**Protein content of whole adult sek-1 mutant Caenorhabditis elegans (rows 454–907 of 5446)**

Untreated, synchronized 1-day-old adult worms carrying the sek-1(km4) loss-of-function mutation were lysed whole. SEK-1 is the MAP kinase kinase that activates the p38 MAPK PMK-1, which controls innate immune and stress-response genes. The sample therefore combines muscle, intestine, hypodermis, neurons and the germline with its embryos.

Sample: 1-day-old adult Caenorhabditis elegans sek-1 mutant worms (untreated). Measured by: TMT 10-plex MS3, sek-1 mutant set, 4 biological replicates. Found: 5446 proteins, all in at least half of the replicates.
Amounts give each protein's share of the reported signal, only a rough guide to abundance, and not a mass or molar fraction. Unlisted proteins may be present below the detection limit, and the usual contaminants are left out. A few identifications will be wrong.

symbol,description,amount (%)
dlat-1,"Dihydrolipoyllysine-residue acetyltransferase component of pyruvate dehydrogenase complex, mitochondrial",0.049
nuo-4,"NADH dehydrogenase [ubiquinone] 1 alpha subcomplex subunit 10, mitochondrial",0.049
CELE_F44E7.4,Insulin-degrading enzyme,0.049
bicd-1,Protein bicaudal D homolog,0.049
xpo-2,EXPOrtin (Nuclear export receptor),0.049
CELE_Y54F10AM.5,NADH dehydrogenase [ubiquinone] 1 alpha subcomplex subunit 8,0.049
smc-4,Structural maintenance of chromosomes protein 4,0.049
haf-4,HAlF transporter (PGP related),0.049
bckd-1a,Branched Chain Keto acid Dehydrogenase e1 (E1) subunit,0.049
pdi-6,Protein disulfide-isomerase A6 homolog,0.049
CELE_R148.3,DUF4476 domain-containing protein,0.049
CELE_K12C11.1,Xaa-Pro dipeptidase,0.049
mask-1,Ankyrin repeat and KH domain-containing protein mask-1,0.049
dnc-1,DyNactin Complex component,0.049
pcn-1,Proliferating cell nuclear antigen,0.048
manf-1,Mesencephalic astrocyte-derived neurotrophic factor homolog,0.048
aagr-4,Acid Alpha Glucosidase Relate,0.048
dlst-1,DihydroLipoamide S-SuccinylTransferase,0.048
disl-2,DIS3-like exonuclease 2,0.048
spd-5,Spindle-defective protein 5,0.048
mcm-4,DNA replication licensing factor mcm-4,0.048
rpl-22,Large ribosomal subunit protein eL22,0.048
CELE_Y16B4A.2,Carboxypeptidase,0.048
hil-5,Histone H1.5,0.048
pmt-1,Phosphoethanolamine N-methyltransferase 1,0.048
deps-1,P-granule-associated protein deps-1,0.048
CELE_T14G8.3,Hypoxia up-regulated protein 1,0.048
alh-13,Probable delta-1-pyrroline-5-carboxylate synthase,0.048
ctps-1,CTP synthase,0.048
clik-2,Calponin-like protein clik-2,0.047
npp-10,Nuclear pore complex protein Nup98-Nup96,0.047
Y39B6A.33,Ribosome biogenesis protein NOP53,0.047
acly-1,Probable ATP-citrate synthase,0.047
rnr-1,Ribonucleoside-diphosphate reductase large subunit,0.047
C06G3.5,adenosine deaminase,0.047
CELE_F46H5.7,AMPK1_CBM domain-containing protein,0.047
lam-2,Laminin-like protein lam-2,0.047
elpc-1,Elongator complex protein 1,0.047
rpl-18A,Large ribosomal subunit protein eL20,0.047
got-2.2,Aspartate aminotransferase,0.047
elo-1,Long chain fatty acid elongase 1,0.047
plin-1,Perilipin-1 homolog,0.047
wago-4,Argonaute protein wago-4,0.047
mccc-2,"Probable methylcrotonoyl-CoA carboxylase beta chain, mitochondrial",0.047
ifet-1,Translational repressor ifet-1,0.047
ZK1307.1,Uncharacterized protein ZK1307.1,0.046
CELE_F28B4.3,C-type LECtin,0.046
acs-4,Fatty Acid CoA Synthetase family,0.046
abce-1,"ABC transporter, class E",0.046
math-33,Ubiquitin carboxyl-terminal hydrolase,0.046
prmt-1,Protein arginine N-methyltransferase 1,0.046
vha-5,V-type proton ATPase 116 kDa subunit a 2,0.046
rpn-9,"Proteasome Regulatory Particle, Non-ATPase-like",0.046
rpl-31,Large ribosomal subunit protein eL31,0.046
rme-1,Receptor Mediated Endocytosis,0.046
dsc-4,Microsomal triglyceride transfer protein homolog,0.046
CELE_K07E3.4,formate--tetrahydrofolate ligase,0.046
tald-1,Transaldolase,0.046
hrpa-1,Heterogeneous nuclear ribonucleoprotein A1,0.046
arp-1,Actin-Related Proteins,0.045
upb-1,UreidoPropionase Beta,0.045
alx-1,Apoptosis-linked gene 2-interacting protein X 1,0.045
abtm-1,"ABC Transporter, Mitochondrial",0.045
sec-24.1,Yeast SEC homolog,0.045
snrp-200,U5 small nuclear ribonucleoprotein 200 kDa helicase,0.045
sdha-2,"Succinate dehydrogenase [ubiquinone] flavoprotein subunit, mitochondrial",0.045
catp-8,Probable manganese-transporting ATPase catp-8,0.045
ruvb-2,RuvB-like 2,0.045
AC3.5,Aminopeptidase-like protein AC3.5,0.045
F13E6.1,Uncharacterized protein F13E6.1,0.045
CELE_F53F4.11,Ribosomal L1 domain-containing protein,0.045
ech-4,Enoyl-CoA Hydratase,0.045
car-1,Protein LSM14 homolog car-1,0.045
tppp-1,Tubulin polymerization-promoting protein homolog,0.045
wah-1,Worm AIF (Apoptosis inducing factor) Homolog,0.045
mcm-6,DNA replication licensing factor mcm-6,0.045
eat-3,"Dynamin-like GTPase OPA1, mitochondrial",0.045
pod-1,Coronin-7,0.045
acdh-9,Acyl CoA DeHydrogenase,0.045
rbm-28,RNA Binding Motif protein homolog,0.045
gln-3,Glutamine synthetase,0.045
vha-6,V-type proton ATPase 116 kDa subunit a 3,0.045
acdh-1,Acyl CoA DeHydrogenase,0.045
CELE_T09B4.8,"Alanine--glyoxylate aminotransferase 2, mitochondrial",0.044
ampd-1,AMP deaminase,0.044
C18B2.5,G domain-containing protein,0.044
rpl-23A.1,Large ribosomal subunit protein uL23A,0.044
CELE_F20D1.9,Mitochondrial glutamate carrier 1,0.044
npp-13,Nuclear pore protein,0.044
sart-3,"Spliceosome associated factor 3, U4/U6 recycling protein",0.044
CELE_R151.2,ribose-phosphate diphosphokinase,0.044
pat-2,Integrin alpha pat-2,0.044
klc-2,Kinesin light chain,0.044
nkb-1,Sodium/potassium-transporting ATPase subunit beta-1,0.044
immt-2,MICOS complex subunit MIC60-2,0.044
rps-15,Small ribosomal subunit protein uS19,0.044
pes-9,Patterned Expression Site,0.044
hars-1,Histidine--tRNA ligase,0.044
yars-1,Tyrosine--tRNA ligase,0.044
asb-2,"ATP synthase F(0) complex subunit B2, mitochondrial",0.044
dpf-4,Dipeptidyl Peptidase Four (IV) family,0.044
hipr-1,Huntington interacting protein related 1,0.043
4D656,Endoplasmic reticulum transmembrane protein,0.043
F07F6.4,Uncharacterized protein F07F6.4,0.043
tdo-2,"Tryptophan 2,3-dioxygenase",0.043
prp-19,Pre-mRNA-processing factor 19,0.043
rpt-5,26S protease regulatory subunit 6A,0.043
tsfm-1,"Elongation factor Ts, mitochondrial",0.043
CELE_VF13D12L.3,Malate dehydrogenase,0.043
hcp-1,HoloCentric chromosome binding Protein,0.043
hphd-1,"Hydroxyacid-oxoacid transhydrogenase, mitochondrial",0.043
acds-10,"ACaD (ACAD, acyl-CoA Dehydrogenase) Sequence homolog",0.043
ncs-2,Neuronal calcium sensor 2,0.043
lpd-6,LiPid Depleted,0.043
cls-2,CLASP family of microtubule-binding proteins,0.043
pqn-27,Prion-like-(Q/N-rich)-domain-bearing protein,0.043
eif-2alpha,Eukaryotic Initiation Factor,0.043
kin-2,cAMP-dependent protein kinase regulatory subunit,0.042
asb-1,"ATP synthase F(0) complex subunit B1, mitochondrial",0.042
mtr-4,mRNA transport homolog 4,0.042
CELE_H06I04.3,Putative rRNA methyltransferase,0.042
gsnl-1,Gelsolin-like protein 1,0.042
ostb-1,Dolichyl-diphosphooligosaccharide--protein glycosyltransferase 48 kDa subunit,0.042
cas-1,Adenylyl cyclase-associated protein,0.042
rpc-1,DNA-directed RNA polymerase subunit,0.042
chdp-1,Calponin homology domain-containing protein,0.042
SRP54,Signal recognition particle 54 kDa protein,0.042
copd-1,Probable coatomer subunit delta,0.042
CELE_M05D6.5,HIG1 domain-containing protein,0.042
hsp-75,Heat Shock Protein,0.042
pab-2,Polyadenylate-binding protein,0.042
isp-1,"Cytochrome b-c1 complex subunit Rieske, mitochondrial",0.042
rpn-3,26S proteasome non-ATPase regulatory subunit 3,0.042
ldh-1,L-lactate dehydrogenase,0.042
C35A5.8,Exportin-7,0.042
atp-4,ATP synthase subunit,0.041
isw-1,Chromatin-remodeling complex ATPase chain isw-1,0.041
nuo-1,"NADH dehydrogenase [ubiquinone] flavoprotein 1, mitochondrial",0.041
drp-1,Dynamin-1-like protein drp-1,0.041
rod-1,Kinetochore-associated protein rod-1,0.041
pmp-5,Peroxisomal Membrane Protein related,0.041
nap-1,Nucleosome Assembly Protein,0.041
agl-1,"AGL (Amylo-1,6-GLucosidase, 4-alpha-glucanotransferase) glycogen debranching enzyme",0.041
dnj-20,DnaJ homolog dnj-20,0.041
CELE_ZK1055.7,Protein F37C4.5,0.041
mrps-35,"Mitochondrial Ribosomal Protein, Small",0.041
vps-2,Related to yeast Vacuolar Protein Sorting factor,0.041
zbp-1,Zipcode Binding Protein homolog,0.041
ran-1,GTP-binding nuclear protein ran-1,0.041
T20B12.7,Anamorsin homolog,0.041
did-2,"Doa4-Independent Degradation, homologous to yeast Did2",0.041
calu-1,CALUmenin (Calcium-binding protein) homolog,0.041
pas-3,Proteasome subunit alpha type-4,0.041
cap-1,F-actin-capping protein subunit alpha,0.041
C14H10.3,Pyridoxal-dependent decarboxylase domain-containing protein 1,0.041
mrps-17,Small ribosomal subunit protein uS17m,0.041
byn-1,Uncharacterized protein byn-1,0.041
chch-3,MICOS complex subunit MIC19,0.041
yop-1,Receptor expression-enhancing protein,0.041
rpl-23A.2,Large ribosomal subunit protein uL23B,0.041
pfd-5,Probable prefoldin subunit 5,0.041
acs-14,Fatty Acid CoA Synthetase family,0.041
saps-1,Serine/threonine-protein phosphatase 6 regulatory subunit,0.04
sel-2,Putative neurobeachin homolog,0.04
ril-1,RNAi-Induced Longevity,0.04
cysl-1,Cysteine synthase 1,0.04
unc-27,Troponin I 2,0.04
acbp-1,Acyl-CoA-binding protein homolog 1,0.04
rpl-36A,Large ribosomal subunit protein eL42,0.04
B0205.6,cysteine desulfurase,0.04
nra-2,Nicalin,0.04
got-1.2,"Aspartate aminotransferase, cytoplasmic",0.04
fust-1,FUS/TLS RNA binding protein homolog,0.04
mcm-5,DNA replication licensing factor mcm-5,0.04
CELE_M153.1,Pyrroline-5-carboxylate reductase,0.04
cor-1,Coronin-like protein cor-1,0.04
rpl-35A,Large ribosomal subunit protein eL33,0.04
rplp-1,Large ribosomal subunit protein P1,0.04
stt-3,Dolichyl-diphosphooligosaccharide--protein glycosyltransferase subunit stt-3,0.04
T27F2.1,Uncharacterized protein T27F2.1,0.039
smc-3,Structural maintenance of chromosomes protein 3,0.039
pyk-1,Pyruvate kinase,0.039
kat-1,"Acetyl-CoA acetyltransferase homolog, mitochondrial",0.039
sel-9,Suppressor/enhancer of lin-12 protein 9,0.039
CELE_F21D5.1,Phosphoacetylglucosamine mutase,0.039
col-175,COLlagen,0.039
gmpr-1,GMP reductase,0.039
rab-11.1,Ras-related protein rab-11.1,0.039
rpl-35,Large ribosomal subunit protein uL29,0.038
swsn-4,SWI/SNF chromatin remodeling complex core catalytic subunit swsn-4,0.038
CELE_Y43F4B.5,Phosphoglucomutase-2,0.038
taco-1,Translational Activator of Cytochrome c Oxidase,0.038
let-418,Protein let-418,0.038
crt-1,Calreticulin,0.038
CELE_Y54H5A.2,Protein HGH1 homolog,0.038
dyn-1,Dynamin,0.038
snr-7,Probable small nuclear ribonucleoprotein G,0.038
unc-78,Actin-interacting protein 1,0.038
dct-18,"DAF-16/FOXO Controlled, germline Tumor affecting",0.038
tfg-1,Protein tfg-1,0.038
dys-1,Dystrophin-1,0.038
lec-5,Galectin,0.038
spt-16,FACT complex subunit spt-16,0.038
npp-16,Nuclear Pore complex Protein,0.038
CELE_T02H6.1,WD_REPEATS_REGION domain-containing protein,0.038
ruvb-1,RuvB-like 1,0.038
acox-1.5,Probable acyl-coenzyme A oxidase acox-1.5,0.038
nep-22,NEPrilysin metallopeptidase family,0.038
alh-12,ALdehyde deHydrogenase,0.037
cpn-3,Calponin-homology (CH) domain-containing protein,0.037
Y54F10AM.8,Putative phospholipase B-like 3,0.037
asp-1,Aspartic protease 1,0.037
rho-1,Ras-like GTP-binding protein rhoA,0.037
srrt-1,Serrate RNA effector molecule homolog,0.037
CELE_K02B12.7,ADP-ribosylation factor GTPase-activating protein 1,0.037
eif-3.B,Eukaryotic translation initiation factor 3 subunit B,0.037
ubr-5,UBR E3 ubiquitin ligase homolog,0.037
usp-14,Ubiquitin carboxyl-terminal hydrolase 14,0.037
F58F12.1,"ATP synthase subunit delta, mitochondrial",0.037
CELE_F48E8.3,fumarate reductase (NADH),0.037
golg-4,GOLGi associated coiled-coil protein homolog,0.037
agxt-1,Serine--pyruvate aminotransferase,0.037
rpl-9,Large ribosomal subunit protein uL6,0.037
rpt-4,Probable 26S proteasome regulatory subunit 10B,0.037
ifo-1,Intermediate Filament Organize,0.037
cbs-1,Cystathionine beta-synthase cbs-1,0.037
rpb-2,DNA-directed RNA polymerase II subunit RPB2,0.037
rmd-2,Regulator of Microtubule Dynamics,0.037
B0250.5,"Probable 3-hydroxyisobutyrate dehydrogenase, mitochondrial",0.037
C14C10.5,Proteasome activator complex subunit 4,0.037
sec-23,Yeast SEC homolog,0.037
C01G10.8,Activator of Hsp90 ATPase AHSA1-like N-terminal domain-containing protein,0.037
C07D8.6,NADP-dependent oxidoreductase domain-containing protein,0.037
rab-1,RAB family,0.037
CELE_R186.3,ADP-ribosylation factor-related protein 1,0.037
sptl-3,Serine palmitoyltransferase 3,0.037
rps-14,Small ribosomal subunit protein uS11,0.037
mup-4,Transmembrane matrix receptor MUP-4,0.036
uaf-1,Splicing factor U2AF 65 kDa subunit,0.036
rsp-5,"Probable splicing factor, arginine/serine-rich 5",0.036
CELE_T07C4.3,ANK_REP_REGION domain-containing protein,0.036
hcp-2,HoloCentric chromosome binding Protein,0.036
B0395.3,Choline/carnitine acyltransferase domain-containing protein,0.036
mppa-1,Mitochondrial-processing peptidase subunit alpha,0.036
bag-1,BAG family molecular chaperone regulator 1,0.036
CELE_Y25C1A.13,"Delta(3,5)-Delta(2,4)-dienoyl-CoA isomerase, mitochondrial",0.036
pph-5,Serine/threonine-protein phosphatase 5,0.036
ard-1,Alcohol/Ribitol Dehydrogenase family,0.036
nduf-5,NADH Ubiquinone oxidoreductase Fe-S protein,0.036
tram-1,Translocating chain-associated membrane protein,0.036
hach-1,"3-hydroxyisobutyryl-CoA hydrolase, mitochondrial",0.036
cox-5A,"Cytochrome c oxidase subunit 5A, mitochondrial",0.036
rsp-3,"Probable splicing factor, arginine/serine-rich 3",0.036
gsy-1,Glycogen [starch] synthase,0.036
CELE_W05H9.1,Lysosome-Related Organelle protein,0.036
mtrr-1,Methionine synthase reductase,0.036
CELE_T05H10.1,Ubiquitin carboxyl-terminal hydrolase,0.035
CELE_Y62H9A.5,Conserved secreted protein,0.035
nars-1,"Asparagine--tRNA ligase, cytoplasmic",0.035
cht-3,Chitinase-like protein C25A8.4,0.035
rpn-7,26S proteasome non-ATPase regulatory subunit 6,0.035
sur-5,Acetoacetyl-CoA synthetase,0.035
ymel-1,ATP-dependent zinc metalloprotease YME1 homolog,0.035
alp-1,ALP/Enigma encoding,0.035
B0491.5,Complex I-B14.7,0.035
npp-7,Nuclear Pore complex Protein,0.035
unc-68,Ryanodine receptor,0.035
C02F5.3,Uncharacterized GTP-binding protein C02F5.3,0.035
CELE_F59C6.5,NADH dehydrogenase [ubiquinone] 1 beta subcomplex subunit 10,0.035
vha-2,V-type proton ATPase 16 kDa proteolipid subunit 2/3,0.035
egl-4,cGMP-dependent protein kinase egl-4,0.035
tdp-1,Tar DNA-binding protein homolog 1,0.035
fbp-1,"Fructose-1,6-BiPhosphatase",0.035
cap-2,F-actin-capping protein subunit beta,0.035
F15G9.1,Uncharacterized protein F15G9.1,0.035
cpna-1,Copine family protein 1,0.035
clec-63,C-type LECtin,0.035
eif-2gamma,Eukaryotic Initiation Factor,0.035
CELE_Y38F2AR.12,5-oxoprolinase,0.035
CELE_T03D8.6,Gamma-glutamyltranspeptidase 1,0.035
hrpf-2,HnRNP F homolog,0.035
prp-3,Yeast PRP (Splicing factor) related,0.035
cysl-3,Cysteine synthase 3,0.035
app-1,Xaa-Pro aminopeptidase app-1,0.035
ldp-1,Lipid droplet localized protein,0.034
smk-1,SMEK (Dictyostelium Suppressor of MEK null) homolog,0.034
mrpl-12,"Mitochondrial Ribosomal Protein, Large",0.034
T25B9.9,"6-phosphogluconate dehydrogenase, decarboxylating",0.034
cyc-1,CYtochrome C,0.034
coq-8,"Atypical kinase coq-8, mitochondrial",0.034
pro-3,Protein SDA1 homolog,0.034
klp-12,Kinesin-like protein klp-12,0.034
CELE_T16G1.9,EIF3k,0.034
cisd-3.2,CDGSH Iron Sulfur Domain protein homolog,0.034
rpt-1,26S proteasome regulatory subunit 7,0.034
guk-1,GUanylate Kinase,0.034
pqn-59,Prion-like (glutamine/asparagine-rich) domain bearing protein pqn-59,0.034
ddx-27,DEAD boX helicase homolog,0.034
CELE_F38A1.8,SRP54-type proteins GTP-binding domain-containing protein,0.034
dnj-12,DNaJ domain (Prokaryotic heat shock protein),0.034
gst-26,Glutathione S-Transferase,0.034
scpl-4,Mitochondrial import inner membrane translocase subunit TIM50,0.034
B0024.11,Putative pseudouridine synthase B0024.11,0.034
gld-1,Female germline-specific tumor suppressor gld-1,0.034
rpoa-2,DNA-directed RNA polymerase I subunit RPA2 homolog,0.034
ddx-15,Pre-mRNA-splicing factor ATP-dependent RNA helicase ddx-15,0.034
eef-1B.2,Probable elongation factor 1-beta/1-delta 2,0.034
CELE_Y71G12B.6,NAD(P)-binding domain-containing protein,0.034
cdc-48.2,Transitional endoplasmic reticulum ATPase homolog 2,0.034
CELE_K04C2.2,DNA polymerase V,0.034
gpdh-2,Probable glycerol-3-phosphate dehydrogenase 2,0.034
asp-4,Aspartic protease 4,0.034
tomm-20,Mitochondrial import receptor subunit TOM20 homolog,0.034
top-1,DNA topoisomerase 1,0.034
pud-2.1,Protein Up-regulated in Daf-2(Gf),0.034
tpi-1,Triosephosphate isomerase,0.034
T16G12.1,Putative aminopeptidase-2,0.033
haf-9,HAlF transporter (PGP related),0.033
dhs-3,Protein dhs-3,0.033
cdkr-3,CDK5RAP3 protein homolog,0.033
B0511.6,RNA helicase,0.033
idhg-1,Isocitrate dehydrogenase,0.033
B0495.7,Putative endoplasmic reticulum metallopeptidase 1-A,0.033
sago-1,Piwi-like protein,0.033
CELE_M01B12.4,Ensconsin,0.033
rsp-8,SR Protein (Splicing factor),0.033
gei-15,GEX Interacting protein,0.033
mua-3,Transmembrane cell adhesion receptor mua-3,0.033
mcm-7,DNA helicase,0.033
nex-3,Annexin,0.033
lbp-6,Fatty acid-binding protein homolog 6,0.033
alh-7,ALdehyde deHydrogenase,0.033
apa-2,"AdaPtin, Alpha chain (Clathrin associated complex)",0.033
C49A9.9,FHA domain-containing protein,0.033
C06A8.3,SXP/RAL-2 family protein Ani s 5-like cation-binding domain-containing protein,0.033
rpl-30,"Ribosomal Protein, Large subunit",0.033
emb-8,NADPH--cytochrome P450 reductase,0.033
ncbp-1,Nuclear cap-binding protein subunit 1,0.033
CELE_Y38F2AR.9,Protein transport protein Sec61 subunit beta,0.033
rpn-8,"Proteasome Regulatory Particle, Non-ATPase-like",0.033
pcyt-1,Putative choline-phosphate cytidylyltransferase,0.033
hgrs-1,Hepatocyte Growth factor-Regulated TK Substrate (HRS) family,0.032
cdc-37,Cell Division Cycle related,0.032
eif-3.D,Eukaryotic translation initiation factor 3 subunit D,0.032
CELE_T08H10.1,NADP-dependent oxidoreductase domain-containing protein,0.032
hpo-27,Maestro heat-like repeat-containing protein family member 1 homolog,0.032
aly-3,Ref/ALY RNA export adaptor family,0.032
lcmt-1,Leucine carboxyl methyltransferase 1,0.032
pas-7,Proteasome subunit alpha type-3,0.032
CELE_Y73E7A.1,Coiled-coil domain-containing protein,0.032
pbs-4,Proteasome subunit beta type-2,0.032
F37H8.5,GILT-like protein F37H8.5,0.032
CELE_F45D11.14,AAA domain-containing protein,0.032
tbb-2,Tubulin beta-2 chain,0.032
CELE_T04F3.1,Aminotransferase class I/classII large domain-containing protein,0.032
aagr-3,Acid Alpha Glucosidase Relate,0.032
sec-22,Yeast SEC homolog,0.032
ifc-1,Intermediate filament protein ifc-1,0.032
teg-4,Tumorous Enhancer of Glp-1(Gf),0.032
ran-3,Regulator of chromosome condensation,0.032
nono-1,"NONO (Conserved nuclear protein, aka PSF) homolog",0.032
CELE_Y23H5B.5,U3 small nucleolar RNA-associated protein 15 homolog,0.032
swsn-1,SWI/SNF nucleosome remodeling complex component,0.032
C03H5.3,SRF-dependent transcription regulation-associated protein,0.032
C18C4.5,GRIP domain-containing protein,0.032
tank-1,Poly [ADP-ribose] polymerase tankyrase,0.032
dhs-30,"DeHydrogenases, Short chain",0.032
mrps-22,"Mitochondrial Ribosomal Protein, Small",0.032
CELE_T28C6.7,Kinesin motor domain-containing protein,0.032
CELE_Y61A9LA.10,Bms1-type G domain-containing protein,0.031
hsr-9,Protein hsr-9,0.031
CELE_F54D5.12,"D-2-hydroxyglutarate dehydrogenase, mitochondrial",0.031
CELE_T04A8.6,RRM domain-containing protein,0.031
pgl-3,Guanyl-specific ribonuclease pgl-3,0.031
prg-1,Piwi-like protein,0.031
rde-12,DEAD-box ATP-dependent RNA helicase rde-12,0.031
skih-2,SKI (Yeast SuperKIller) Helicase homolog,0.031
CELE_W01D2.1,Ribosomal protein L37,0.031
dnj-13,DNaJ domain (Prokaryotic heat shock protein),0.031
maoc-1,MAO-C-like dehydratase domain,0.031
ZK686.2,Putative ATP-dependent RNA helicase ZK686.2,0.031
pmp-1,Peroxisomal Membrane Protein related,0.031
mai-2,"ATPase inhibitor mai-2, mitochondrial",0.031
rpl-34,"Ribosomal Protein, Large subunit",0.031
lin-40,DIOX_N domain-containing protein,0.031
C42D4.1,SXP/RAL-2 family protein Ani s 5-like cation-binding domain-containing protein,0.031
ivd-1,Isovaleryl-CoA dehydrogenase,0.031
pfd-6,Probable prefoldin subunit 6,0.031
emc-1,EMC Endoplasmic Membrane protein Complex (Yeast EMC) homolog,0.031
CELE_F35G12.12,26S proteasome non-ATPase regulatory subunit 5,0.031
pges-2,ProstaGlandin E Synthase homolog,0.031
C18A3.3,Probable rRNA-processing protein EBP2 homolog,0.031
nol-6,Nucleolar protein 6,0.031
CELE_Y37E11AM.3,3-dehydrosphinganine reductase,0.031
gst-27,Glutathione S-Transferase,0.031
apg-1,"AdaPtin, Gamma chain (Clathrin associated complex)",0.031
hrpk-1,Heterogeneous nuclear ribonucleoprotein K homolog,0.031
C07A12.7,TOM1-like protein 2,0.031
acdh-10,"Probable medium-chain specific acyl-CoA dehydrogenase 10, mitochondrial",0.03
eif-3.K,Eukaryotic translation initiation factor 3 subunit K,0.03
ccr-4,CCR (Yeast CCR4/NOT complex component) homolog,0.03
ech-5,Enoyl-CoA Hydratase,0.03
sqd-1,Homologous to Drosophila SQD (Squid) protein,0.03
rpl-10a,Large ribosomal subunit protein uL1,0.03
nkb-3,Probable sodium/potassium-transporting ATPase subunit beta-3,0.03
pgp-9,p-GlycoProtein related,0.03
mix-1,Mitotic chromosome and X-chromosome-associated protein mix-1,0.03
snr-4,Probable small nuclear ribonucleoprotein Sm D2,0.03
C37C3.2,Eukaryotic translation initiation factor 5,0.03
C05D12.3,EGF-like domain-containing protein,0.03
sdhb-1,"Succinate dehydrogenase [ubiquinone] iron-sulfur subunit, mitochondrial",0.03
arx-1,Actin-related protein 3,0.03
CELE_T28D6.6,Developmentally-regulated GTP-binding protein 1,0.03
acdh-13,Acyl CoA DeHydrogenase,0.03
CELE_F58A6.1,"Delta(3,5)-Delta(2,4)-dienoyl-CoA isomerase, mitochondrial",0.03
cey-3,C. Elegans Y-box,0.03
CELE_F56A8.3,Disease resistance R13L4/SHOC-2-like LRR domain-containing protein,0.03
cpr-6,Cathepsin B-like cysteine proteinase 6,0.03
ajm-1,Apical junction molecule ajm-1,0.03
nduv-2,"Probable NADH dehydrogenase [ubiquinone] flavoprotein 2, mitochondrial",0.03
T26C12.1,2-hydroxyacyl-CoA lyase 2,0.03
ubxn-3,UBX domain-containing protein 3,0.03
vit-4,Vitellogenin-4,0.03
erp-44.1,Endoplasmic Reticulum Protein homolog,0.03
evl-14,Cnd1 domain-containing protein,0.03
CELE_Y82E9BR.18,Nuclear export mediator factor NEMF,0.03
rpt-6,26S proteasome regulatory subunit 8,0.03
npp-8,Nuclear Pore complex Protein,0.03
vps-4,Related to yeast Vacuolar Protein Sorting factor,0.03
CELE_F10E7.5,Ribosome assembly factor mrt4,0.03
ZK673.2,Probable adenylate kinase isoenzyme ZK673.2,0.03
ogdh-2,Probable 2-oxoadipate dehydrogenase complex component E1 homolog,0.03
cul-3,Cullin-3,0.03
gldi-11,SURF6 homolog gldi-11,0.03
zig-12,2 (Zwei) IG domain protein,0.03
cdc-5l,Cell Division Cycle related,0.029
CELE_F07E5.5,CCHC-type domain-containing protein,0.029
paqr-1,Progestin and adipoQ receptor-like protein 1,0.029
rps-5,Small ribosomal subunit protein uS7,0.029
dnj-7,DNaJ domain (Prokaryotic heat shock protein),0.029
Y51H4A.7,Probable urocanate hydratase,0.029
rpl-24,Large ribosomal subunit protein eL24,0.029
nduf-7,"Probable NADH dehydrogenase [ubiquinone] iron-sulfur protein 7, mitochondrial",0.029
sly-1,SLY1 homolog,0.029
ctl-2,Peroxisomal catalase 1,0.029
CELE_Y53C12B.1,U3 small nucleolar RNA-associated protein 13 C-terminal domain-containing protein,0.029
xrn-2,5'-3' exoribonuclease 2 homolog,0.029
gpx-5,Glutathione peroxidase,0.029
gsk-3,Glycogen synthase kinase-3,0.029
ubr-4,UBR E3 ubiquitin ligase homolog,0.029
gst-4,Glutathione S-transferase 4,0.029
CELE_Y54E2A.4,Activating signal cointegrator 1 complex subunit 3,0.029
dhs-25,"DeHydrogenases, Short chain",0.029
CELE_Y48G1A.4,Nucleolar protein 14,0.029